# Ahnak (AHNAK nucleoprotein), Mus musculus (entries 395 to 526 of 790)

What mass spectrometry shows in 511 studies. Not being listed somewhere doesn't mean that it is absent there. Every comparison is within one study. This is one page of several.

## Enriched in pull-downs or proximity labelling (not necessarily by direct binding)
APEX2-CCNF biotinylation with biotin-phenol vs without biotin-phenol, in streptavidin pull-downs from mouse N2a cells stably expressing myc-APEX2-CCNF: quantified only in with biotin-phenol (n=3)
gamma2-COP-ultraID pull-down vs Ago2-ultraID pull-down, mock-treated, in streptavidin pull-downs from mouse P19 cells expressing gamma2-COP-ultraID vs streptavidin pull-downs from mouse P19 cells expressing ultraID-Ago2: 2.1x (n=3)
3XFLAG-TAZ pull-down vs 3XFLAG-Ruby pull-down, in anti-FLAG pull-downs from conditionally immortalized mouse podocytes (hsMPs) expressing 3XFLAG-tagged protein: 6.4x (n=5)
Hic-5-BirA* pull-down vs BirA* empty vector pull-down, in streptavidin pull-downs of nuclear fractions from mouse squamous cell carcinoma cells expressing FAK: 25x (n=3)

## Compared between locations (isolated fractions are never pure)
brain capillary fraction vs whole brain lysate, in Mus musculus: 5.9x higher (n=4)
isolated brain endothelial cells vs full brain tissue, in Mus musculus: 43x higher (n=4)
cerebellum vs frontal cortex, in Mus musculus: 1.5x higher (n=8)
BFP-positive vs reporter-negative cells, in FACS-sorted cells from mouse embryonic stem cell-derived gastruloids: quantified only in BFP-positive (n=3)
kidney vs brain, in Mus musculus: 3x higher (n=2)
kidney vs brain, in Mus musculus: 2.7x higher (n=2)
kidney vs liver, ZT4, in Mus musculus nuclear extract: 4.9x higher (n=3)
kidney vs liver, ZT7, in Mus musculus nuclear extract: 3.5x higher (n=3)
liver vs brain, in Mus musculus: 1.4x higher (n=2)
lung vs liver, in Mus musculus membranes: 2800x higher (n=3)
lung vs liver, ZT7, in Mus musculus nuclear extract: 59x higher (n=3)
lung vs liver, ZT10, in Mus musculus nuclear extract: 120x higher (n=3)
sorted mast cells vs total peritoneal exudate cells, in Mus musculus: 1.7x lower (n=6)
pDC vs cDC1, in Mus musculus: 2.3x higher (n=4)
pDC vs cDC2, in Mus musculus: 4.5x higher (n=4)
podocytes vs endothelial cells, in Mus musculus: 2.4x lower (n=5)
type IIb vs type I fibers, in myosin-heavy-chain-immunolabeled, laser-microdissected skeletal muscle fibers from soleus and tibialis anterior of wild-type mice: 3.6x higher (n=15)
type IIx vs type IIb fibers, in myosin-heavy-chain-immunolabeled, laser-microdissected skeletal muscle fibers from soleus and tibialis anterior of wild-type mice: 1.8x lower (n=13)

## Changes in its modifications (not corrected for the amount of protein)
S1009 phosphorylation (E9Q616): chronic insulin vs untreated, both insulin-stimulated, in mouse 3T3-L1 adipocytes differentiated in culture: 1.8x higher (n=4)
S1009 phosphorylation (E9Q616): dexamethasone vs untreated, both insulin-stimulated, in mouse 3T3-L1 adipocytes differentiated in culture: 3.2x higher (n=4)
S1009 phosphorylation (E9Q616): dexamethasone vs untreated, both unstimulated, in mouse 3T3-L1 adipocytes differentiated in culture: 3.2x higher (n=4)
S1036 phosphorylation (E9Q616): insulin (100 nM, 10 min) vs no insulin, in control cells, in mouse 3T3-L1 adipocytes differentiated in culture: 1.8x lower (n=6)
S1036 phosphorylation (E9Q616): insulin (100 nM, 10 min) vs no insulin, in dexamethasone-treated cells, in mouse 3T3-L1 adipocytes differentiated in culture: 2.2x lower (n=4)
S1036 phosphorylation (E9Q616): insulin (100 nM, 10 min) vs no insulin, in MPQ-treated cells, in mouse 3T3-L1 adipocytes differentiated in culture: 1.6x lower (n=4)
S1036 phosphorylation (E9Q616): antimycin A vs untreated, both insulin-stimulated, in mouse 3T3-L1 adipocytes differentiated in culture: 2.2x higher (n=4)
S1036 phosphorylation (E9Q616): antimycin A vs untreated, both unstimulated, in mouse 3T3-L1 adipocytes differentiated in culture: 2.1x higher (n=4)
S1036 phosphorylation (E9Q616): human ULK1 re-expression vs vector control, both starved in HBSS, in ULK1/ULK2 double knockout mouse embryonic fibroblasts: 2.3x higher (n=5)
S1067 phosphorylation (E9Q616): compound 258 (2 h) vs vehicle (2 h), in muscle bundles of mice: 2.3x higher (n=5)
S1067 phosphorylation (E9Q616): compound 258 (30 min) vs vehicle (30 min), in muscle bundles of mice: 2.5x higher (n=5)
S1087 phosphorylation (E9Q616): antimycin A vs untreated, both insulin-stimulated, in mouse 3T3-L1 adipocytes differentiated in culture: 7.1x higher (n=4)
S1087 phosphorylation (E9Q616): dexamethasone vs untreated, both unstimulated, in mouse 3T3-L1 adipocytes differentiated in culture: 3.3x higher (n=4)
S1087 phosphorylation (E9Q616): antimycin A vs untreated, both unstimulated, in mouse 3T3-L1 adipocytes differentiated in culture: 8.1x higher (n=4)
S116 phosphorylation (E9Q616): chronic insulin vs untreated, both insulin-stimulated, in mouse 3T3-L1 adipocytes differentiated in culture: 2.6x higher (n=4)
S116 phosphorylation (E9Q616): TNF vs untreated, both insulin-stimulated, in mouse 3T3-L1 adipocytes differentiated in culture: 1.8x higher (n=4)
S116 phosphorylation (E9Q616): Dp1Tyb (three Dyrk1a copies) vs Dp1Tyb with Dyrk1a reduced to two copies, in embryonic hearts of E13.5 mice: 1.3x lower (n=5)
S116 phosphorylation (E9Q616): 72 h of epiblast-like cell induction vs untreated, in mouse embryonic stem cells (E14TG2a) differentiated towards epiblast-like cells: 12x lower (n=4)
S116 phosphorylation (E9Q616): 4OHT induction of cRAF-ErT2 (2 h) vs non-induced, both with DMSO, in Erk1-knockout, Erk2-null mouse embryonic stem cells expressing analogue-sensitive Erk2 Q103A and inducible cRAF-ErT2: 1.4x lower (n=3)
S116 phosphorylation (E9Q616): 450 mOsm/l medium vs 350 mOsm/l control, both at 37 °C, in quiescent primary lung fibroblasts from mice, grown to confluence in culture: 1.4x higher (n=2)
S1169 phosphorylation (E9Q616): HBSS starvation (1 h) vs fed DMEM, in ULK1-re-expressing cells, in ULK1/ULK2 double knockout mouse embryonic fibroblasts: 1.5x lower (n=5)
S1169 phosphorylation (E9Q616): human ULK1 re-expression vs vector control, both starved in HBSS, in ULK1/ULK2 double knockout mouse embryonic fibroblasts: 2.1x higher (n=5)
S1321 phosphorylation (E9Q616): BCNU and auranofin (2 h) vs untreated, both without insulin, in 3T3-L1 adipocytes differentiated in culture from fibroblasts: 1.7x lower (n=4)
S1321 phosphorylation (E9Q616): BCNU and auranofin (2 h) vs untreated, both stimulated with insulin, in 3T3-L1 adipocytes differentiated in culture from fibroblasts: 1.5x lower (n=4)
S1321 phosphorylation (E9Q616): insulin stimulation vs no insulin, both untreated, in 3T3-L1 adipocytes differentiated in culture from fibroblasts: 1.6x lower (n=4)
S1321 phosphorylation (E9Q616): HBSS starvation (1 h) vs fed DMEM, in ULK1-re-expressing cells, in ULK1/ULK2 double knockout mouse embryonic fibroblasts: 2.2x lower (n=5)
S1339 phosphorylation (E9Q616): antimycin A vs untreated, both insulin-stimulated, in mouse 3T3-L1 adipocytes differentiated in culture: 1.6x higher (n=4)
S1339 phosphorylation (E9Q616): human ULK1 re-expression vs vector control, both starved in HBSS, in ULK1/ULK2 double knockout mouse embryonic fibroblasts: 2.6x higher (n=5)
S136 phosphorylation (E9Q616): BCNU and auranofin (2 h) vs untreated, both without insulin, in 3T3-L1 adipocytes differentiated in culture from fibroblasts: 1.8x higher (n=4)
S136 phosphorylation (E9Q616): insulin stimulation vs no insulin, both untreated, in 3T3-L1 adipocytes differentiated in culture from fibroblasts: 8.3x higher (n=4)
S136 phosphorylation (E9Q616): insulin (100 nM, 10 min) vs no insulin, in chronic insulin-treated cells, in mouse 3T3-L1 adipocytes differentiated in culture: 3.7x higher (n=4)
S136 phosphorylation (E9Q616): insulin (100 nM, 10 min) vs no insulin, in TNF-treated cells, in mouse 3T3-L1 adipocytes differentiated in culture: 6.2x higher (n=4)
S136 phosphorylation (E9Q616): insulin (100 nM, 10 min) vs no insulin, in antimycin A-treated cells, in mouse 3T3-L1 adipocytes differentiated in culture: 9.4x higher (n=4)
S136 phosphorylation (E9Q616): HBSS starvation (1 h) vs fed DMEM, in ULK1-re-expressing cells, in ULK1/ULK2 double knockout mouse embryonic fibroblasts: 2.6x lower (n=5)
S136 phosphorylation (E9Q616): 4OHT induction of cRAF-ErT2 (2 h) vs non-induced, both with DMSO, in Erk1-knockout, Erk2-null mouse embryonic stem cells expressing analogue-sensitive Erk2 Q103A and inducible cRAF-ErT2: 3x higher (n=3)
S136 phosphorylation (E9Q616): 1-NM-PP1 vs DMSO pretreatment, both with 4OHT induction, in Erk1-knockout, Erk2-null mouse embryonic stem cells expressing analogue-sensitive Erk2 Q103A and inducible cRAF-ErT2: 1.7x lower (n=3)
S136 phosphorylation (UID9958): 0.1 Gy X-rays vs unirradiated, 24 h after irradiation, in mouse IB10 embryonic stem cells: 2.3x higher (n=6)
S136 phosphorylation (E9Q616): pilocarpine-induced status epilepticus vs mock treatment, both 4 h after, diazepam given to both, in hippocampus of adult male C57BL/6N mice: 1.7x higher (n=4)
S136 phosphorylation (E9Q616): pilocarpine-induced status epilepticus vs mock treatment, both 24 h after, diazepam given to both, in hippocampus of adult male C57BL/6N mice: 1.8x higher (n=4)
S1421 phosphorylation (E9Q616): human ULK1 re-expression vs vector control, both starved in HBSS, in ULK1/ULK2 double knockout mouse embryonic fibroblasts: 3.2x higher (n=5)
S1535 phosphorylation (E9Q616): human ULK1 re-expression vs vector control, both starved in HBSS, in ULK1/ULK2 double knockout mouse embryonic fibroblasts: 8.6x higher (n=5)
S1573 phosphorylation (E9Q616): insulin (100 nM, 10 min) vs no insulin, in dexamethasone-treated cells, in mouse 3T3-L1 adipocytes differentiated in culture: 3.7x lower (n=4)
S1573 phosphorylation (E9Q616): antimycin A vs untreated, both insulin-stimulated, in mouse 3T3-L1 adipocytes differentiated in culture: 4.4x higher (n=4)
S178 phosphorylation (E9Q616): BCNU and auranofin (2 h) vs untreated, both without insulin, in 3T3-L1 adipocytes differentiated in culture from fibroblasts: 2.4x higher (n=4)
S178 phosphorylation (E9Q616): BCNU and auranofin (2 h) vs untreated, both stimulated with insulin, in 3T3-L1 adipocytes differentiated in culture from fibroblasts: 2x higher (n=4)
S178 phosphorylation (E9Q616): insulin stimulation vs no insulin, both untreated, in 3T3-L1 adipocytes differentiated in culture from fibroblasts: 3.8x higher (n=4)
S178 phosphorylation (E9Q616): insulin (100 nM, 10 min) vs no insulin, in control cells, in mouse 3T3-L1 adipocytes differentiated in culture: 3.8x higher (n=6)
S178 phosphorylation (E9Q616): insulin (100 nM, 10 min) vs no insulin, in dexamethasone-treated cells, in mouse 3T3-L1 adipocytes differentiated in culture: 3.9x higher (n=4)
S178 phosphorylation (E9Q616): insulin (100 nM, 10 min) vs no insulin, in TNF-treated cells, in mouse 3T3-L1 adipocytes differentiated in culture: 1.9x higher (n=4)
S178 phosphorylation (E9Q616): insulin (100 nM, 10 min) vs no insulin, in MPQ-treated cells, in mouse 3T3-L1 adipocytes differentiated in culture: 4.4x higher (n=4); this study has 2 more such comparisons
S178 phosphorylation (E9Q616): 32 °C vs 37 °C, both in 350 mOsm/l medium, in quiescent primary lung fibroblasts from mice, grown to confluence in culture: 2x lower (n=2)
S2000 phosphorylation (E9Q616): chronic insulin vs untreated, both insulin-stimulated, in mouse 3T3-L1 adipocytes differentiated in culture: 2.3x higher (n=4)
S2000 phosphorylation (E9Q616): dexamethasone vs untreated, both insulin-stimulated, in mouse 3T3-L1 adipocytes differentiated in culture: 2.2x higher (n=4)
S2000 phosphorylation (E9Q616): dexamethasone vs untreated, both unstimulated, in mouse 3T3-L1 adipocytes differentiated in culture: 2.2x higher (n=4)
S211 phosphorylation (E9Q616): insulin (100 nM, 10 min) vs no insulin, in control cells, in mouse 3T3-L1 adipocytes differentiated in culture: 8.4x higher (n=6)
S211 phosphorylation (E9Q616): insulin (100 nM, 10 min) vs no insulin, in dexamethasone-treated cells, in mouse 3T3-L1 adipocytes differentiated in culture: 8.2x higher (n=4)
S211 phosphorylation (E9Q616): insulin (100 nM, 10 min) vs no insulin, in TNF-treated cells, in mouse 3T3-L1 adipocytes differentiated in culture: 3x higher (n=4)
S211 phosphorylation (E9Q616): insulin (100 nM, 10 min) vs no insulin, in MPQ-treated cells, in mouse 3T3-L1 adipocytes differentiated in culture: 12x higher (n=4); this study has 2 more such comparisons
S211 phosphorylation (E9Q616): HBSS starvation (1 h) vs fed DMEM, in ULK1-re-expressing cells, in ULK1/ULK2 double knockout mouse embryonic fibroblasts: 1.7x lower (n=5)
S211 phosphorylation (E9Q616): 4OHT induction of cRAF-ErT2 (2 h) vs non-induced, both with DMSO, in Erk1-knockout, Erk2-null mouse embryonic stem cells expressing analogue-sensitive Erk2 Q103A and inducible cRAF-ErT2: 2.3x higher (n=3)
S211 phosphorylation (E9Q616): 1-NM-PP1 vs DMSO pretreatment, both with 4OHT induction, in Erk1-knockout, Erk2-null mouse embryonic stem cells expressing analogue-sensitive Erk2 Q103A and inducible cRAF-ErT2: 1.9x lower (n=3)
S213 phosphorylation (E9Q616): LY2090314 (100 nM, 20 min) vs DMSO, in mouse 3T3-L1 adipocytes differentiated in culture: 1.9x lower (n=4)
S213 phosphorylation (E9Q616): insulin (100 nM, 10 min) vs no insulin, in control cells, in mouse 3T3-L1 adipocytes differentiated in culture: 2.3x lower (n=6)
S213 phosphorylation (E9Q616): insulin (100 nM, 10 min) vs no insulin, in dexamethasone-treated cells, in mouse 3T3-L1 adipocytes differentiated in culture: 3.1x lower (n=4)
S213 phosphorylation (E9Q616): insulin (100 nM, 10 min) vs no insulin, in MPQ-treated cells, in mouse 3T3-L1 adipocytes differentiated in culture: 2.3x lower (n=4); this study has 4 more such comparisons
S213 phosphorylation (E9Q616): compound 258 (30 min) vs vehicle (30 min), in muscle bundles of mice: 6.8x lower (n=5)
S217 phosphorylation (E9Q616): insulin (100 nM, 10 min) vs no insulin, in antimycin A-treated cells, in mouse 3T3-L1 adipocytes differentiated in culture: 1.7x lower (n=4)
S217 phosphorylation (E9Q616): chronic insulin vs untreated, both insulin-stimulated, in mouse 3T3-L1 adipocytes differentiated in culture: 1.7x higher (n=4)
S217 phosphorylation (E9Q616): HBSS starvation (1 h) vs fed DMEM, in ULK1-re-expressing cells, in ULK1/ULK2 double knockout mouse embryonic fibroblasts: 1.8x lower (n=5)
S217 phosphorylation (E9Q616): 72 h of epiblast-like cell induction vs untreated, in mouse embryonic stem cells (E14TG2a) differentiated towards epiblast-like cells: 7.4x lower (n=4)
S217 phosphorylation (E9Q616): pilocarpine-induced status epilepticus vs mock treatment, both 4 h after, diazepam given to both, in hippocampus of adult male C57BL/6N mice: 1.6x higher (n=4)
S2259 phosphorylation (E9Q616): dexamethasone vs untreated, both insulin-stimulated, in mouse 3T3-L1 adipocytes differentiated in culture: 2.5x lower (n=4)
S2259 phosphorylation (E9Q616): dexamethasone vs untreated, both unstimulated, in mouse 3T3-L1 adipocytes differentiated in culture: 2.5x lower (n=4)
S2371 phosphorylation (E9Q616): HBSS starvation (1 h) vs fed DMEM, in ULK1-re-expressing cells, in ULK1/ULK2 double knockout mouse embryonic fibroblasts: 1.7x lower (n=5)
S2371 phosphorylation (E9Q616): 32 °C vs 37 °C, both in 350 mOsm/l medium, in quiescent primary lung fibroblasts from mice, grown to confluence in culture: 1.5x lower (n=2)
S2381 phosphorylation (E9Q616): 32 °C vs 37 °C, both in 350 mOsm/l medium, in quiescent primary lung fibroblasts from mice, grown to confluence in culture: 1.5x lower (n=2)
S2438 phosphorylation (E9Q616): insulin (100 nM, 10 min) vs no insulin, in dexamethasone-treated cells, in mouse 3T3-L1 adipocytes differentiated in culture: 5.2x lower (n=4)
S2438 phosphorylation (E9Q616): dexamethasone vs untreated, both unstimulated, in mouse 3T3-L1 adipocytes differentiated in culture: 5.4x higher (n=4)
S2438 phosphorylation (E9Q616): antimycin A vs untreated, both unstimulated, in mouse 3T3-L1 adipocytes differentiated in culture: 11x higher (n=4)
S2438 phosphorylation (E9Q616): 450 mOsm/l medium vs 350 mOsm/l control, both at 37 °C, in quiescent primary lung fibroblasts from mice, grown to confluence in culture: 2.6x higher (n=2)
S2566 phosphorylation (E9Q616): insulin stimulation vs no insulin, both untreated, in 3T3-L1 adipocytes differentiated in culture from fibroblasts: 1.8x lower (n=4)
S2566 phosphorylation (E9Q616): insulin (100 nM, 10 min) vs no insulin, in dexamethasone-treated cells, in mouse 3T3-L1 adipocytes differentiated in culture: 2.8x lower (n=4)
S2566 phosphorylation (E9Q616): insulin (100 nM, 10 min) vs no insulin, in antimycin A-treated cells, in mouse 3T3-L1 adipocytes differentiated in culture: 1.8x lower (n=4)
S2566 phosphorylation (E9Q616): dexamethasone vs untreated, both insulin-stimulated, in mouse 3T3-L1 adipocytes differentiated in culture: 1.6x higher (n=4)
S2566 phosphorylation (E9Q616): antimycin A vs untreated, both insulin-stimulated, in mouse 3T3-L1 adipocytes differentiated in culture: 3.7x higher (n=4); this study has 2 more such comparisons
S2566 phosphorylation (E9Q616): HBSS starvation (1 h) vs fed DMEM, in ULK1-re-expressing cells, in ULK1/ULK2 double knockout mouse embryonic fibroblasts: 1.7x lower (n=5)
S257 phosphorylation (E9Q616): insulin (100 nM, 10 min) vs no insulin, in control cells, in mouse 3T3-L1 adipocytes differentiated in culture: 2.2x higher (n=6)
S257 phosphorylation (E9Q616): insulin (100 nM, 10 min) vs no insulin, in TNF-treated cells, in mouse 3T3-L1 adipocytes differentiated in culture: 2.8x higher (n=4)
S257 phosphorylation (E9Q616): insulin (100 nM, 10 min) vs no insulin, in MPQ-treated cells, in mouse 3T3-L1 adipocytes differentiated in culture: 2.2x higher (n=4)
S257 phosphorylation (E9Q616): insulin (100 nM, 10 min) vs no insulin, in antimycin A-treated cells, in mouse 3T3-L1 adipocytes differentiated in culture: 1.9x higher (n=4)
S257 phosphorylation (E9Q616): dexamethasone vs untreated, both unstimulated, in mouse 3T3-L1 adipocytes differentiated in culture: 1.6x higher (n=4)
S2656 phosphorylation (E9Q616): dexamethasone vs untreated, both unstimulated, in mouse 3T3-L1 adipocytes differentiated in culture: 2.4x lower (n=4)
S2656 phosphorylation (E9Q616): human ULK1 re-expression vs vector control, both starved in HBSS, in ULK1/ULK2 double knockout mouse embryonic fibroblasts: 3x higher (n=5)
S283 phosphorylation (E9Q616): insulin (100 nM, 10 min) vs no insulin, in antimycin A-treated cells, in mouse 3T3-L1 adipocytes differentiated in culture: 3.9x higher (n=4)
S283 phosphorylation (E9Q616): antimycin A vs untreated, both insulin-stimulated, in mouse 3T3-L1 adipocytes differentiated in culture: 3.5x higher (n=4)
S2840 phosphorylation (E9Q616): dexamethasone vs untreated, both insulin-stimulated, in mouse 3T3-L1 adipocytes differentiated in culture: 2x lower (n=4)
S2948 phosphorylation (E9Q616): insulin stimulation vs no insulin, both untreated, in 3T3-L1 adipocytes differentiated in culture from fibroblasts: 2x lower (n=4)
S2948 phosphorylation (E9Q616): insulin (100 nM, 10 min) vs no insulin, in control cells, in mouse 3T3-L1 adipocytes differentiated in culture: 1.9x lower (n=6)
S2948 phosphorylation (E9Q616): insulin (100 nM, 10 min) vs no insulin, in dexamethasone-treated cells, in mouse 3T3-L1 adipocytes differentiated in culture: 2.5x lower (n=4)
S2948 phosphorylation (E9Q616): insulin (100 nM, 10 min) vs no insulin, in TNF-treated cells, in mouse 3T3-L1 adipocytes differentiated in culture: 1.8x lower (n=4)
S2948 phosphorylation (E9Q616): insulin (100 nM, 10 min) vs no insulin, in antimycin A-treated cells, in mouse 3T3-L1 adipocytes differentiated in culture: 1.9x lower (n=4); this study has 4 more such comparisons
S2948 phosphorylation (E9Q616): HBSS starvation (1 h) vs fed DMEM, in ULK1-re-expressing cells, in ULK1/ULK2 double knockout mouse embryonic fibroblasts: 1.5x lower (n=5)
S2948 phosphorylation (E9Q616): 450 mOsm/l medium vs 350 mOsm/l control, both at 37 °C, in quiescent primary lung fibroblasts from mice, grown to confluence in culture: 2x higher (n=2)
S2980 phosphorylation (E9Q616): dexamethasone vs untreated, both insulin-stimulated, in mouse 3T3-L1 adipocytes differentiated in culture: 2.3x higher (n=4)
S2980 phosphorylation (E9Q616): dexamethasone vs untreated, both unstimulated, in mouse 3T3-L1 adipocytes differentiated in culture: 4.1x higher (n=4)
S2985 phosphorylation (E9Q616): BCNU and auranofin (2 h) vs untreated, both stimulated with insulin, in 3T3-L1 adipocytes differentiated in culture from fibroblasts: 3.3x higher (n=4)
S2985 phosphorylation (E9Q616): insulin stimulation vs no insulin, both untreated, in 3T3-L1 adipocytes differentiated in culture from fibroblasts: quantified only in control insulin (n=4)
S2985 phosphorylation (E9Q616): insulin (100 nM, 10 min) vs no insulin, in dexamethasone-treated cells, in mouse 3T3-L1 adipocytes differentiated in culture: 4x higher (n=4)
S2985 phosphorylation (E9Q616): HBSS starvation (1 h) vs fed DMEM, in ULK1-re-expressing cells, in ULK1/ULK2 double knockout mouse embryonic fibroblasts: 1.8x lower (n=5)
S2985 phosphorylation (E9Q616): 32 °C vs 37 °C, both in 350 mOsm/l medium, in quiescent primary lung fibroblasts from mice, grown to confluence in culture: 1.6x lower (n=2)